**SCO3486 3,6-anhydro-alpha-L-galactose dehydrogenase in Streptomyces coelicolor**

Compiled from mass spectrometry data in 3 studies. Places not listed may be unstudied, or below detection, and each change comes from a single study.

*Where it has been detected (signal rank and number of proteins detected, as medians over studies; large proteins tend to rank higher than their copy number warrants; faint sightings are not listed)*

- cultured cells; rank 360 of 2000 (3 studies, 82 to 890)

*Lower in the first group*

- strain 2H1A vs wild type — Streptomyces coelicolor colonies grown on SFM agar — 8.9× (n=3)
- strain 8H1B vs wild type — Streptomyces coelicolor colonies grown on SFM agar — 4.5× (n=3)
- strain 9H1A vs wild type — Streptomyces coelicolor colonies grown on SFM agar — 20× (n=3)
- strain 9H1B vs wild type — Streptomyces coelicolor colonies grown on SFM agar — 6× (n=3)
- atrA overexpression vs empty vector, both in scbA deletion strain, 27 h — Streptomyces coelicolor A3(2) scbA deletion strains grown on solid 79NG medium — 2.7× (n=3)